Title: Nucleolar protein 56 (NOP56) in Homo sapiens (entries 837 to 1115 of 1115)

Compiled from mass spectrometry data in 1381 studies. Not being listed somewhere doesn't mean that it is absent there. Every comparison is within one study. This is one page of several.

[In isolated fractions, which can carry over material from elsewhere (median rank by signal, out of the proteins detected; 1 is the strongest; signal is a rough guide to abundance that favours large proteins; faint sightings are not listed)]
- SEM cells, cell surface — #200 of 2400 (1 study)
- HEK293T cells, microsomes — #340 of 6400 (1 study)
- SK-BR-3 cells, membranes — #220 of 2500 (1 study)
- HL-60 cells, nucleus — #180 of 1600 (2 studies, 130 to 220)
- fetal cortex cerebroids, insoluble extracellular matrix fraction — #220 of 2500 (1 study)
- SUP-B15 cells, cell surface — #220 of 2300 (1 study)
- keratinocytes, integrin adhesion complexes — #170 of 1500 (1 study)
- HEK293F cells, nucleus — #340 of 5100 (1 study)
- iPSC-derived cardiac fibroblast matrix, decellularized extracellular matrix — #360 of 5700 (1 study)
- BEAS-2B cells, nucleus — #290 of 3600 (1 study)
- SupT1 cells, virions (Homo sapiens with Human immunodeficiency virus 1) — #100 of 370 (1 study)
- MCF7 cells, nucleus — #170 of 980 (1 study)
- TOM-1 cells, cell surface — #270 of 2300 (1 study)
- breast cancer bone metastatic cells, Dact1 condensates — #180 of 1100 (1 study)
- rhabdomyosarcoma cells, membranes — #390 of 4500 (1 study)
- NGP cells, plasma membrane — #440 of 5500 (1 study)
- glioblastoma cells, mitochondria-associated membranes — #520 of 7500 (1 study)
- engineered vascular tissue, ECM-enriched extract (guanidine) — #550 of 7800 (1 study)
- MCF-12F cells, mitochondria — #300 of 2100 (1 study)
- U2OS cells, SDS-insoluble fraction — #210 of 1000 (1 study)
- IMR-90 cells, insoluble fraction — #580 of 7300 (1 study)
- U2OS cells, nucleus — #330 of 2300 (2 studies, 220 to 440)
- LAPC-4 cells, extracellular vesicles — #520 of 5600 (1 study)
- MDA-MB-231 cells, mitochondria — #320 of 2100 (1 study)
- T47D cells, mitochondria — #320 of 2100 (1 study)
- MOLM-13 cells, mitochondria — #330 of 2100 (1 study)
- SUM159PT cells, lipid droplets — #180 of 620 (1 study)
- COLO 205 cells, extracellular vesicles — #340 of 2100 (1 study)
- brain microvessels, microvessels — #300 of 1600 (1 study)
- metastatic melanoma tissue, extracellular vesicles — #590 of 6000 (1 study)
- HEK293T cells, REEP5-positive ER membrane vesicles — #480 of 3700 (1 study)
- stomach, ultrafiltrate below 10 kDa — #330 of 1700 (1 study)
- kidney organoids, cellular fraction — #520 of 4100 (1 study)
- U2OS cells, microtubule-enriched residue — #440 of 2800 (1 study)
- virions (Zaire ebolavirus with Homo sapiens) — #480 of 3300 (1 study)
- trophectoderm stem cells, cell surface — #270 of 1000 (1 study)
- LoVo cells, extracellular vesicles — #390 of 2000 (1 study)
- plasma cells, cell surface — #540 of 3500 (1 study)
- trophectoderm stem cells, nanovesicles — #420 of 2100 (1 study)
- NCCIT cells, membranes — #540 of 3400 (1 study)
- KU812 cells, RNA-binding proteome — #350 of 1400 (1 study)
- MCF-7 cells, extracellular vesicles — #440 of 2100 (1 study)
- 16HBE14o- cells, microvesicles — #600 of 3800 (1 study)
- SW480 cells, extracellular vesicles — #440 of 2000 (1 study)
- RPE1 cells, DNA-protein cross-links — #470 of 2200 (1 study)
- fetal cortex cerebroids, soluble ECM fraction — #530 of 2800 (1 study)
- K562 cells, extracellular vesicles — #420 of 1700 (2 studies, 340 to 500)
- HEK293T cells, extracellular vesicles — #590 of 3400 (2 studies, 430 to 740)
- SH-SY5Y cells, extracellular neuromelanin-like granules — #440 of 1900 (1 study)
- AGS cells, extracellular vesicles (Homo sapiens with Helicobacter pylori) — #410 of 1600 (1 study)
- Caco-2 cells, membranes — #540 of 2600 (1 study)
- HCT116 cells, extracellular vesicles — #460 of 1800 (1 study)
- kidney tubulointerstitium, extracellular matrix-enriched fraction — #430 of 1500 (1 study)
- Jurkat cells, nucleus — #490 of 1900 (1 study)
- cerebral cortex, microvessels — #880 of 6100 (1 study)
- SH-SY5Y cells, cell surface — #540 of 2300 (1 study)
- KE-37 cells, centrosomes — #640 of 3000 (1 study)
- BLaER1 cells, chromatin — #840 of 4800 (1 study)
- MIHA cells, extracellular vesicles — #530 of 1800 (1 study)
- HCT116 cells, cytoplasm — #720 of 3200 (1 study)
- HEK293 cells, cytosol — #750 of 3500 (1 study)
- MDS-L cells, nucleus — #630 of 2400 (1 study)
- liver, low-speed pellet — #780 of 3600 (1 study)
- colorectal cancer cell lines, culture medium — #840 of 4100 (1 study)
- PC-3 cells, membranes — #900 of 4600 (1 study)
- brain microvascular endothelial cells, extracellular vesicles — #720 of 2900 (1 study)
- HEK293T cells, FUS droplets — #650 of 2400 (1 study)
- lung cancer cell lines, culture medium — #870 of 4100 (1 study)
- KM12L4a cells, culture medium — #750 of 2700 (1 study)
- PC-3 cells, extracellular vesicles — #860 of 3600 (1 study)
- Jurkat cells, extracellular vesicles — #1000 of 4100 (2 studies, 950 to 1100)
- SK-N-BE(2)-C cells, plasma membrane — #1100 of 4900 (1 study)
- LNCaP cells, extracellular vesicles — #1000 of 3800 (1 study)
- pancreatic cancer cell lines, culture medium — #1100 of 4100 (1 study)
- cancer-associated fibroblasts, culture medium — #1100 of 4100 (1 study)
- K562 cells, NP-40-soluble fraction — #1200 of 5400 (1 study)
- IMR-5 cells, plasma membrane — #1100 of 4500 (1 study)
- angular gyrus, sarkosyl-insoluble fraction — #1500 of 7500 (1 study)
- HBEC34-KT cells, culture medium — #1300 of 5000 (1 study)
- neuroblastoma xenograft, plasma membrane — #1300 of 4300 (1 study)
- SH-SY5Y cells, plasma membrane — #1300 of 4600 (1 study)
- fibroblasts, organelles — #1700 of 6700 (1 study)
- A549 cells, early endosomes (Homo sapiens with Influenza A virus) — #2000 of 7400 (1 study)
- engineered vascular tissue, soluble extract — #2300 of 8100 (1 study)

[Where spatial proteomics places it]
- nucleus — U2OS cells, NCI-H1568 cells, NCI-H1975 cells, NCI-H2009 cells, NCI-H727 cells, Flp-In 293 cells, MRC-5 cells, fibroblasts, liver, SGBS adipocytes, SGBS preadipocytes, iNeurons, CFBE41o- cells
- nucleolus — HEK293 cells, U2OS cells, THP-1 cells, HCT116 cells

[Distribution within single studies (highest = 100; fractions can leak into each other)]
- induced pluripotent stem cells 100, cortical neurons 99, neural progenitor cells 42
- RS4;11 cells cell surface 100, EBV B lymphoblastoid cells cell surface 71, BEL-1 cells cell surface 67, REH cells cell surface 66, down to TOM-1 cells cell surface 37
- HL-60 cells 100, Kasumi-1 cells 99, PLB-985 cells 94, HEL92.1.7 cells 93, down to Mono-Mac-6 cells 42
- G-361 cells 100, A375 cells 99, SK-MEL-3 cells 93, RPMI-7951 cells 87, down to SK-MEL-1 cells 49
- KYSE-270 cells 100, SU.86.86 cells 86, TT cells 47, COR-L24 cells 46
- induced pluripotent stem cells 100, iPSC-derived endothelial cells 28, HUVEC 22
- stromal vascular fraction 100, white adipose tissue 45, adipocytes 31
- HCT116 cells 100, HEK293T cells 85, U2OS cells 73, RPE1 cells 51
- HuH-6 cells 100, HepG2 cells 94, HLE cells 69, HuH-1 cells 68, down to PLC/PRF/5 cells 43
- Huh-6 cells 100, HepG2 cells 94, HLE cells 69, HuH-1 cells 68, down to SNU-387 cells 43
- NCI-H1437 cells culture medium 100, NCI-H23 cells culture medium 23, NCI-H1975 cells culture medium 21
- astrocytes membranes 100, GIN28 cells membranes 70, GIN8 cells membranes 51, GIN31 cells membranes 40
- gastric tumor tissue immune cells 100, gastric tumor tissue 71, gastric tumor stroma 45
- fractions of neural stem cells: nucleus 100, cytosol 28, whole 24
- MCF10A cells 100, BT-549 cells 74, MDA-MB-231 cells 32
- fractions of HEK293T cells: microsomes 100, REEP5-positive ER membrane vesicles 72, whole 39
- fractions of MDA-MB-231 cells: small extracellular vesicles 100, blebbisomes 35, large extracellular vesicles 30, motile vesicles 24

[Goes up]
- triple-negative breast tumor vs matched adjacent non-tumor tissue [surgically resected breast tissue from patients with triple-negative breast cancer]: 1.6× (n=9)
- colorectal cancer tumor vs adjacent normal tissue [colon tissue from colorectal cancer patients]: 1.5× (n=45)
- colorectal adenocarcinoma vs matched benign colonic mucosa [colorectal adenocarcinoma tissue of colorectal cancer patients vs colonic mucosa of colorectal cancer patients]: 1.7× (n=15)
- neurons vs neural progenitor cells [cortical neurons differentiated from human induced pluripotent stem cells vs neural progenitor cells differentiated from human induced pluripotent stem cells]: 2.2× (n=6)
- cysteine vs untreated [human cultured cells]: 1.7× (n=3)
- STIL vs FOXJ1-negative epithelium [laser-microdissected epithelial cells from human fallopian tube lesions and high-grade serous carcinoma]: 1.7× (n=8)
- invasive carcinoma vs FOXJ1-negative epithelium [laser-microdissected epithelial cells from human fallopian tube lesions and high-grade serous carcinoma]: 1.9× (n=6)
- YRDC knockdown vs control knockdown, both in high threonine medium [human GSC456 glioblastoma stem cells]: 1.3× (n=4)
- hypoxia (1% O2, 1 week) vs normoxia (21% O2) [human HEK293 wild-type cells]: 1.6× (n=3)
- cPDS vs untreated [human HEK293T cells]: 1.5× (n=5)
- narciclasine (24 h) vs DMSO [human HMC3 microglial cells]: 1.7× (n=3)
- iPSC 201B7 vs parental dermal fibroblasts [human induced pluripotent stem cells 201B7 vs human dermal fibroblasts HDF1388 in culture]: 2.3× (n=3)
- aneurysm tissue without thrombus vs control aorta [infrarenal abdominal aorta tissue from human adults]: 5.3× (n=5)
- day 5 vs day 0 of doxycycline-induced NGN3 differentiation [human NGN3-inducible iPSC-derived neurons (NGN3m line) differentiated in culture]: 1.6× (n=3)
- day 4 of differentiation vs day 0 iPSCs [human Ff-I01 iPSCs differentiated into hepatocyte-like cells in 2D culture]: 2× (n=2)
- day 7 of differentiation vs day 0 iPSCs [human Ff-I01 iPSCs differentiated into hepatocyte-like cells in 2D culture]: 2.2× (n=3)
- day 9 of differentiation vs day 0 iPSCs [human Ff-I01 iPSCs differentiated into hepatocyte-like cells in 2D culture]: 2.1× (n=3)
- day 11 of differentiation vs day 0 iPSCs [human Ff-I01 iPSCs differentiated into hepatocyte-like cells in 2D culture]: 1.9× (n=3); this study has 2 more such comparisons
- hepatocellular carcinoma tumor vs adjacent non-tumor tissue [liver tissue from patients with hepatocellular carcinoma]: 1.6× (n=124)
- JPH203 vs untreated [human MIA PaCa-2 pancreatic cancer cells]: 1.4× (n=3)
- PRLX-93936 (500 nM, 10 h) vs DMSO [human PANC-1 pancreatic cancer cells]: 1.6× (n=3)
- day 18 vs day 0 of neuronal induction, 3D culture [human ReNcell neural stem cells differentiated into neurons]: 1.4× (n=2)
- 12 h after enzymatic dissociation vs undissociated monolayer [human induced pluripotent stem cell-derived retinal pigment epithelium monolayers]: 1.3× (n=3)
- FB23-2 (8 µM, 24 h) vs DMSO [patient-derived SU-DIPGXIII diffuse midline glioma cells]: 1.7× (n=3)
- oxaliplatin vs untreated, both with OGT knockdown [human SW620 colorectal cancer cells]: 1.6× (n=3)
- SW620 vs SW480 cells [human SW620 colorectal adenocarcinoma cells vs human SW480 colorectal adenocarcinoma cells]: 1.4× (n=3)
- H2O2 (60 min) vs untreated [chromatin fraction of human U2OS cells]: 1.5× (n=4)
- TNF plus Smac mimetic plus IDN-6556 (7 h) vs untreated [culture supernatant of human U937 cells]: 2.7× (n=4)
- DON vs untreated [human U937 promonocytic cells]: 1.4× (n=3)
- DON plus prostratin vs untreated [human U937 promonocytic cells]: 1.4× (n=3)

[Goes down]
- 22Rv1 prostate cancer cells vs benign RWPE-1 cells, both in MEM [human 22Rv1 prostate cancer cells vs human RWPE-1 benign prostate epithelial cells]: 1.8× (n=3)
- EBV infection (14 days) vs uninfected [primary B cells isolated from human peripheral blood and cultured]: 1.4× (n=3)
- EBV infection (28 days) vs uninfected [primary B cells isolated from human peripheral blood and cultured]: 1.6× (n=3)
- 24 h after induction vs uninduced, both DMSO vehicle [chromatin fraction of human BLaER1 cells]: 1.8× (n=3)
- hESC-macrophage engraftment vs no macrophages, day 3 [engineered cardiac microtissues from human embryonic stem cell-derived cardiomyocytes and fibroblasts]: 1.6× (n=7)
- TWS119 (7 µmol/L) vs DMSO [chronically stimulated human primary CD8+ T cells expanded in culture]: 2.2× (n=3)
- day 43 vs day 0 of differentiation [human cerebral organoids derived from stem cells]: 1.3× (n=4)
- day 70 vs day 0 of differentiation [human cerebral organoids derived from stem cells]: 1.3× (n=4)
- FBL knockdown vs scrambled control, 48 h [cultured human cells]: 1.5× (n=3)
- FBL knockdown vs scrambled control, 96 h [cultured human cells]: 1.7× (n=3)
- 3D bioreactor vs 2D plate culture, exomeres [conditioned medium of human DiFi colorectal cancer cells]: quantified only in Exomere 2D (n=3)
- gefitinib-resistant HCC827/GR vs parental HCC827 [human HCC827 lung adenocarcinoma cells]: 2.1× (n=3)
- TSPAN2 overexpression vs CD63 overexpression [extracellular vesicles from human HEK-293T cells]: 1.5× (n=3)
- day 12 of hepatogenic differentiation vs day 0 undifferentiated [human induced pluripotent stem cells undergoing hepatogenic differentiation]: 2.1× (n=4)
- day 12 of HC3X differentiation vs day 0 undifferentiated [human induced pluripotent stem cells undergoing hepatogenic differentiation]: 2.4× (n=4)
- day 20 of HC3X differentiation vs day 0 undifferentiated [human induced pluripotent stem cells undergoing hepatogenic differentiation]: 2.6× (n=4)
- SARS-CoV infection (24 h) vs mock [human Huh7 hepatoma cells]: 1.5× (n=3)
- SARS-CoV infection (48 h) vs mock [human Huh7 hepatoma cells]: 1.6× (n=3)
- day 1 vs day 0 of neuronal differentiation [H9 human embryonic stem cells differentiating into induced neurons by NGN2 induction]: 2.1× (n=2)
- day 2 vs day 0 of neuronal differentiation [H9 human embryonic stem cells differentiating into induced neurons by NGN2 induction]: 2.3× (n=2)
- day 4 vs day 0 of neuronal differentiation [H9 human embryonic stem cells differentiating into induced neurons by NGN2 induction]: 2.2× (n=2)
- day 6 vs day 0 of neuronal differentiation [H9 human embryonic stem cells differentiating into induced neurons by NGN2 induction]: 2× (n=2); this study has 3 more such comparisons
- day 60 vs day 5 of maturation, cTnC D65A mutant [human iPSC-derived cardiomyocytes]: 2.5× (n=3)
- iPSC-derived endothelial cells (day 21) vs undifferentiated iPSCs [human iPSC-derived endothelial cells vs human induced pluripotent stem cells]: 2.5× (n=3)
- day 17 of differentiation vs day 0 [human induced pluripotent stem cells differentiated into keratinocytes in culture]: 1.9× (n=5)
- MYLIP knockdown vs non-targeting control [lysosomes isolated by Lyso-IP from human K562 CRISPRi cells (total lysosomal extract)]: 1.7× (n=3)
- ATP6V1E1 knockdown vs non-targeting control [lysosomes isolated by Lyso-IP from human K562 CRISPRi cells (total lysosomal extract)]: 2× (n=3)
- hepatocellular carcinoma vs intrahepatic cholangiocarcinoma on normal liver [fresh-frozen tumour tissue from patients with liver or bile duct cancers]: 3.9× (n=6)
- CL1-5 cell line vs CL1-0 cell line [membrane proteins from human lung adenocarcinoma cell lines]: 1.9× (n=3)
- co-culture with neural progenitor cells vs spheroids alone [human MCF-7 breast cancer cells FACS-sorted from 3D spheroids]: 1.6× (n=4)
- palbociclib (7 days) vs DMSO, in serum-containing medium [human MDA-MB-231 breast cancer cells]: 1.7× (n=2)
- FBL siRNA vs control siRNA (72 h) [human MDA-MB-231 breast cancer cells]: 1.6× (n=5)
- MDA-MB-231 triple-negative breast cancer cells vs non-tumorigenic MCF-10A cells [human MDA-MB-231 breast cancer cells vs human MCF-10A breast epithelial cells]: 3.1× (n=9)
- formalin-fixed paraffin-embedded vs fresh frozen preservation [WHO grade I meningioma tumour tissue from patients]: 4.3× (n=8)
- hydroxychloroquine vs water control [human MIA PaCa-2 pancreatic cancer cells]: 1.7× (n=3)
- neural progenitor cells vs pluripotent stem cells [neural progenitor cells differentiated from human induced pluripotent stem cells vs human induced pluripotent stem cells]: 2.3× (n=6)
- day 21 neural stem cells vs day 0 iPSCs [3D neural stem cell spheroids derived from human SBAD2 iPSCs by neural induction vs human SBAD2 induced pluripotent stem cells]: 1.7× (n=5)
- PC3 prostate cancer cells vs benign RWPE-1 cells, both in MEM [human PC3 prostate cancer cells vs human RWPE-1 benign prostate epithelial cells]: 1.6× (n=3)
- palbociclib alone (enlarged) vs palbociclib plus Torin1 for 6 days [human RPE1 cells arrested in G1 with palbociclib]: 1.5× (n=3)
- periprosthetic joint infection vs non-infectious arthroplasty failure [sonicate fluid from arthroplasty components removed at revision surgery from people]: 2.1× (n=24)

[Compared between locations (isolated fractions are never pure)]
- embryonal carcinoma cells vs foreskin fibroblasts [Homo sapiens]: 1.7× higher (n=3)
- primary adipocytes vs stromal vascular fraction [Homo sapiens]: 3.1× lower (n=7)
- immune-enriched vs tumor-enriched cellular neighborhood [archival FFPE triple-negative breast cancer tissue, laser-microdissected cellular neighborhoods]: 1.7× lower (n=4)
- nucleus vs cytosol, resting cells [Homo sapiens CD4+ T cells]: 11× higher (n=3)
- isolated cerebral vessels vs bulk cortical tissue [cortical brain tissue of healthy adult humans]: 6.3× higher (n=4)
- nucleus vs cytoplasm in mock-infected cells [Homo sapiens cultured cells]: 550× higher (n=4)
- cultured fibroblasts vs cultured keratinocytes [Homo sapiens]: 2.7× lower (n=5)
- supermeres vs extracellular vesicle pellet, 2D culture [conditioned medium of human DiFi colorectal cancer cells]: quantified only in EV pellet 2D (n=3)
- embryonic stem cells vs foreskin fibroblasts [Homo sapiens]: 1.7× higher (n=3)
- FOXJ1-positive vs FOXJ1-negative epithelium [laser-microdissected epithelial cells from human fallopian tube lesions and high-grade serous carcinoma]: 2.2× lower (n=25)
- fibroblasts vs iPSCs [Homo sapiens]: 1.3× lower (n=3)
- foreskin fibroblasts vs H9 embryonic stem cells [Homo sapiens]: 1.4× lower (n=3)
- foreskin fibroblasts vs HS980 embryonic stem cells [Homo sapiens]: 1.5× lower (n=3)
- nuclear vs cytoplasmic fraction, mock-infected [Homo sapiens foreskin fibroblasts]: 56× higher (n=3)
- tumor cell regions vs cancer-associated fibroblast regions [Homo sapiens]: 1.5× higher (n=3)
- nuclear fraction vs cytoplasmic fraction [Homo sapiens HEK293F cells]: 16× higher (n=4)
- microsomes vs cell lysate [human HEK293T cells expressing cleavable epitope-tagged REEP5]: 2.4× higher (n=3)
- microsomes vs cell lysate [human HEK293T cells expressing cleavable epitope-tagged SEC61b]: 1.9× higher (n=3)
- HepG2 cells vs PH5CH hepatocytes [Homo sapiens]: 1.9× higher (n=3)
- HUVECs vs iPSCs [Homo sapiens]: 3.6× lower (n=3)
- neurites vs somata, wild-type ZNF804A [Homo sapiens iPSC-derived cortical neurons]: 4.8× lower (n=5)
- CD44-negative GLAST-negative oligodendrocyte-like cells vs CD44-positive GLAST-positive astrocyte-like cells [sorted cells of the IDH1-mutant astrocytoma-derived line LGG275 after growth factor withdrawal]: 1.5× higher (n=3)
- low-density vs normal-density neutrophils, both from G-CSF-treated donors [Homo sapiens]: 6.2× higher (n=6)
- MoVes vs small EVs [extracellular vesicles from human MDA-MB-231 breast cancer cells]: 4× lower (n=3)
- monocytes vs CD8+ T cells [Homo sapiens]: 3.7× lower (n=4)
- nucleus vs whole cell input [human neural stem cells]: 4.1× higher (n=4)
- nucleus vs cytosol [human neural stem cells]: 3.6× higher (n=4)
- stroma vs tumor epithelium [Homo sapiens]: 2.5× lower (n=15)
- PC3 vs 22RV1 cells, both vehicle controls in full medium [Homo sapiens]: 1.6× higher (n=2)
- tumor cell compartment vs stroma compartment, primary tumor [Homo sapiens]: quantified only in Primary tumor (n=12)
- small extracellular vesicles vs cell lysate [human SW480 colorectal cancer cells]: quantified only in SW480 lysate (n=3)
- small membrane-bound remnants vs cell lysate [human SW620 colorectal cancer cells]: quantified only in SW620 lysate (n=3)
- whole adipose tissue vs stromal vascular fraction [Homo sapiens]: 2.1× lower (n=7)

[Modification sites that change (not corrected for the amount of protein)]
- K333 acetylation (O00567): HDAC3 knockout with catalytically inactive HDAC3 vs wild type [human HAP1 cells]: 1.9× higher (n=3)
- K375 acetylation (O00567): HDAC3 knockout with catalytically inactive HDAC3 vs wild type [human HAP1 cells]: 1.7× higher (n=3)
- K396 acetylation (O00567): HDAC3 knockout with catalytically inactive HDAC3 vs wild type [human HAP1 cells]: 1.5× higher (n=3)
- K505 acetylation (O00567): KANSL2 knockout vs wild type [human JJN3 multiple myeloma cells]: 1.4× higher (n=4)
- S314 phosphorylation (O00567): 10% serum (10 min) vs untreated [human BT-474 cells]: 3.7× lower (n=4)
- S314 phosphorylation (O00567): cisplatin for 24 h vs untreated, V5-CT45 cells [human OVCAR5 ovarian cancer cells]: quantified only in CT45 untreated (n=4)
- S314 phosphorylation (O00567): DYRK1B-SFB overexpression (doxycycline, 36 h) vs DYRK1B control line [human RPE1 epithelial cells]: 1.5× lower (n=2)
- S314 phosphorylation (O00567): DYRK1A(WT)-SFB overexpression vs parental [human RPE-1 retinal pigment epithelial cells]: 1.3× lower (n=4)
- S461 phosphorylation (O00567): brigatinib (2.5 µM, 24 h) vs untreated [human OVCAR-8 ovarian cancer cells]: 1.3× higher (n=3)
- S467 and/or T468 phosphorylation (O00567): cisplatin for 24 h vs untreated, V5 control cells [human OVCAR5 ovarian cancer cells]: 2.4× higher (n=4)
- S467 and/or T468 phosphorylation (O00567): cisplatin for 24 h vs untreated, V5-CT45 cells [human OVCAR5 ovarian cancer cells]: 2.6× higher (n=4)
- S502 phosphorylation (O00567): HBSS starvation (1 h) vs fed DMEM [human A549 cells]: 2.1× lower (n=6)
- S502 phosphorylation (O00567): 30 min anti-IgM stimulation vs unstimulated, both with DMSO solvent [human BL-2 Burkitt lymphoma cells]: 1.3× lower (n=2)
- S511 phosphorylation (O00567): USP7 inhibitor (2 h) vs untreated [human retinal pigment epithelial cells]: 1.4× higher (n=3)
- S511 phosphorylation (O00567): okadaic acid vs untreated [human retinal pigment epithelial cells]: 1.4× higher (n=3)
- S511 phosphorylation (O00567): 2 µM rosiglitazone vs solvent control [differentiated human SGBS adipocytes at day 12]: 2.8× lower (n=4)
- S511 phosphorylation (O00567): differentiated adipocytes (solvent) vs preadipocytes [differentiated human SGBS adipocytes at day 12 vs human SGBS preadipocytes]: 4.8× higher (n=4)
- S513 phosphorylation (O00567): LB-100 (4 µM, 12 h) vs untreated [human SW-480 colorectal adenocarcinoma cells]: 3.7× higher (n=4)
- S519 phosphorylation (O00567): carboplatin vs untreated, control siRNA [human 59M ovarian cancer cells]: 1.7× higher (n=4)
- S519 phosphorylation (O00567): SARS-CoV-2 infection (24 h) vs mock [human A549-ACE2 cells]: 2.9× lower (n=3)
- S519 phosphorylation (O00567): PIM3 overexpression vs control [human liver cancer cells]: 3.7× lower (n=3)
- S519 phosphorylation (O00567): 2 µM rosiglitazone vs solvent control [differentiated human SGBS adipocytes at day 12]: 1.9× lower (n=4)
- S519 phosphorylation (O00567): differentiated adipocytes (solvent) vs preadipocytes [differentiated human SGBS adipocytes at day 12 vs human SGBS preadipocytes]: 3.6× higher (n=4)
- S519 phosphorylation (O00567): 10 µM L41 (72 h) vs untreated [human U251 glioblastoma cells]: 1.5× lower (n=4)
- S520 phosphorylation (O00567): activation for 15 min vs unstimulated [human Jurkat T cells]: 5.2× higher (n=3)
- S520 phosphorylation (O00567): activation for 6 h vs unstimulated [human Jurkat T cells]: 3.2× higher (n=3)
- S520 phosphorylation (O00567): differentiated adipocytes (solvent) vs preadipocytes [differentiated human SGBS adipocytes at day 12 vs human SGBS preadipocytes]: 2.6× higher (n=4)
- S520 phosphorylation (O00567): hypoxia and glucose deprivation vs normoxia and glucose-replete [human T24 bladder cancer cells]: 1.7× higher (n=3)
- S520 phosphorylation (O00567): 1 µM L41 (72 h) vs untreated [human U251 glioblastoma cells]: 3.8× higher (n=4)
- S520 phosphorylation (O00567): 10 µM L41 (72 h) vs untreated [human U251 glioblastoma cells]: 3.6× higher (n=4)
- S520 phosphorylation (O00567): 10 µM ALGERNON (72 h) vs untreated [human U251 glioblastoma cells]: 3.5× higher (n=4)
- S537 phosphorylation (O00567): USP7 inhibitor (2 h) vs untreated [human retinal pigment epithelial cells]: 2.4× higher (n=3)
- S537 phosphorylation (O00567): USP7 inhibitor (4 h) vs untreated [human retinal pigment epithelial cells]: 2.3× higher (n=2)
- S537 phosphorylation (O00567): okadaic acid vs untreated [human retinal pigment epithelial cells]: 1.4× higher (n=3)
- S554 phosphorylation (O00567): CT45 siRNA vs control siRNA, untreated [human 59M ovarian cancer cells]: 1.8× higher (n=4)
- S554 phosphorylation (O00567): MRTX1257 (24 h) vs DMSO [human MIA PaCa-2 pancreatic cancer cells]: 1.7× lower (n=4)
- S554 phosphorylation (O00567): vvDD-IL2 vaccinia virus infection vs mock [human PANC-1 pancreatic carcinoma cells]: 1.5× lower (n=4)
- S554 phosphorylation (O00567): 4 days vs 0 min of differentiation [human pluripotent stem cells differentiating into cerebral organoids]: 1.9× lower (n=4)
- S554 phosphorylation (O00567): 8 days vs 0 min of differentiation [human pluripotent stem cells differentiating into cerebral organoids]: 2.3× lower (n=4)
- S554 phosphorylation (O00567): MRTX1257 (72 h) vs DMSO [human SW837 colorectal cancer cells]: 1.6× lower (n=4)
- S563 phosphorylation (O00567): 10% serum (10 min) vs untreated [human BT-474 cells]: 9.3× higher (n=4)
- S563 phosphorylation (O00567): 10% serum (10 min) vs untreated [human cardiac myocytes (HCM) in culture]: 8.1× higher (n=4)
- S563 phosphorylation (O00567): 10% serum (10 min) vs untreated [human DLD-1 cells]: 27× higher (n=4)
- S563 phosphorylation (O00567): doxycycline-induced KRAS G12D vs vehicle [human iPSC-derived alveolar epithelial type 2 cells carrying doxycycline-inducible KRAS G12D]: 1.5× higher (n=4)
- S563 phosphorylation (O00567): activation for 15 min vs unstimulated [human Jurkat T cells]: 16× higher (n=3)
- S563 phosphorylation (O00567): activation for 6 h vs unstimulated [human Jurkat T cells]: 7.9× higher (n=3)
- S563 phosphorylation (O00567): activation for 18 h vs unstimulated [human Jurkat T cells]: 4.5× higher (n=3)
- S563 phosphorylation (O00567): USP7 inhibitor (2 h) vs untreated [human retinal pigment epithelial cells]: 2.1× higher (n=3)
- S563 phosphorylation (O00567): USP7 inhibitor (4 h) vs untreated [human retinal pigment epithelial cells]: 1.9× higher (n=2)
- S563 phosphorylation (O00567): okadaic acid vs untreated [human retinal pigment epithelial cells]: 2.6× higher (n=3)
- S563 phosphorylation (O00567): DYRK1B-SFB overexpression (doxycycline, 36 h) vs DYRK1B control line [human RPE1 epithelial cells]: 2.1× higher (n=2)
- S563 phosphorylation (O00567): 2 µM rosiglitazone vs solvent control [differentiated human SGBS adipocytes at day 12]: 1.7× lower (n=4)
- S563 phosphorylation (O00567): additional 10% serum (10 min) vs untreated [human SU-DHL-4 cells]: 14× higher (n=4)
- S563 phosphorylation (O00567): LB-100 (4 µM, 12 h) vs untreated [human SW-480 colorectal adenocarcinoma cells]: 2.5× higher (n=4)
- S569 phosphorylation (O00567): FGF4 (1 h) vs untreated [human MCF-7 breast cancer cells]: 2.8× higher (n=3)
- S569 phosphorylation (O00567): tamoxifen-resistant (TAMR) vs parental, both serum-starved and unstimulated [human MCF7 breast cancer cells]: 3.1× higher (n=3)
- S569 phosphorylation (O00567): vvDD-IL2 vaccinia virus infection vs mock [human PANC-1 pancreatic carcinoma cells]: 1.4× higher (n=4)
- S569 phosphorylation (O00567): 2 µM rosiglitazone vs solvent control [differentiated human SGBS adipocytes at day 12]: quantified only in solvent (n=4)
- S569 phosphorylation (O00567): 8 days vs 0 min of differentiation [human pluripotent stem cells differentiating into cerebral organoids]: 1.4× lower (n=4)
- S569 phosphorylation (O00567): additional 10% serum (10 min) vs untreated [human SU-DHL-4 cells]: 7× higher (n=4)
- S569 phosphorylation (O00567): LB-100 (4 µM, 12 h) vs untreated [human SW-480 colorectal adenocarcinoma cells]: 2.9× higher (n=4)
- S569 and/or S570 phosphorylation (O00567): calcium ionophore-derived EVs (30 min) vs PBS [human HMEC-1 microvascular endothelial cells]: 2× higher (n=3)
- S570 phosphorylation (O00567): vvDD-IL2 vaccinia virus infection vs mock [human PANC-1 pancreatic carcinoma cells]: 1.4× higher (n=4)
- S570 phosphorylation (O00567): okadaic acid vs untreated [human retinal pigment epithelial cells]: 1.3× lower (n=3)
- S570 phosphorylation (O00567): 2 µM rosiglitazone vs solvent control [differentiated human SGBS adipocytes at day 12]: 6.6× lower (n=4)
- S570 phosphorylation (O00567): 8 days vs 0 min of differentiation [human pluripotent stem cells differentiating into cerebral organoids]: 1.3× lower (n=4)
- S570 phosphorylation (O00567): LB-100 (4 µM, 12 h) vs untreated [human SW-480 colorectal adenocarcinoma cells]: 1.6× higher (n=4)
- S580 phosphorylation (O00567): vvDD-IL2 vaccinia virus infection vs mock [human PANC-1 pancreatic carcinoma cells]: 2.1× lower (n=4)
- S591 phosphorylation (O00567): CT45 siRNA vs control siRNA, carboplatin [human 59M ovarian cancer cells]: quantified only in siCtrl carboplatin (n=4)
- S591 phosphorylation (O00567): vvDD-IL2 vaccinia virus infection vs mock [human PANC-1 pancreatic carcinoma cells]: 2× higher (n=4)
- S591 phosphorylation (O00567): LB-100 (4 µM, 12 h) vs untreated [human SW-480 colorectal adenocarcinoma cells]: 2.8× higher (n=4)
- T468 phosphorylation (O00567): additional 10% serum (10 min) vs untreated [human SU-DHL-4 cells]: 16× higher (n=4)
- T538 phosphorylation (O00567): LB-100 (4 µM, 12 h) vs untreated [human SW-480 colorectal adenocarcinoma cells]: 4.4× higher (n=4)